**Glycine max Protein TIC110, chloroplastic (LOC100810328)**

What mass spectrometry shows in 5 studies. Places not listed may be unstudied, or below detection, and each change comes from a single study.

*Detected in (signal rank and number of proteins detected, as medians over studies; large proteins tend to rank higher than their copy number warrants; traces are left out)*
- radicle	#820 of 3100 (1 study)
- leaf	#1200 of 1900 (3 studies, 970 to 1300)
- root	#2800 of 5500 (1 study)